Title: Penicillin-binding protein 4 (pbpD), Bacillus subtilis

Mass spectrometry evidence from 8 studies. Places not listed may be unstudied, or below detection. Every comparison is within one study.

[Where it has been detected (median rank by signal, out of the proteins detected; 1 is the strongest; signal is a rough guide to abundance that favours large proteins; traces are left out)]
  pellicle biofilm [no. 720 of 2500 (1 study)]
  cultured cells [no. 730 of 1700 (6 studies, 570 to 1000)]
  spores [no. 1100 of 1800 (1 study)]

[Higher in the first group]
  ymcA deletion vs wild type, before heat shock [Bacillus subtilis cultures grown in LB medium at 37 °C]: 2× (n=3)

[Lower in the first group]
  3% ethanol (60 min) vs untreated, in stressosome deletion strain [Bacillus subtilis PY79 cells with clean deletion of rsbRA-rsbS and all other stressosome components]: 2.2× (n=3)
  3% ethanol (60 min) vs untreated, in rsbRA/rsbS stop-codon strain [Bacillus subtilis PY79 cells with stop codons in rsbRA and rsbS and deletion of other stressosome components]: 3.1× (n=3)
  30 min at 54 °C vs before heat shock, ymcA deletion [Bacillus subtilis cultures grown in LB medium at 37 °C]: 1.9× (n=3)
  60 min at 54 °C vs before heat shock, ymcA deletion [Bacillus subtilis cultures grown in LB medium at 37 °C]: 2.7× (n=3)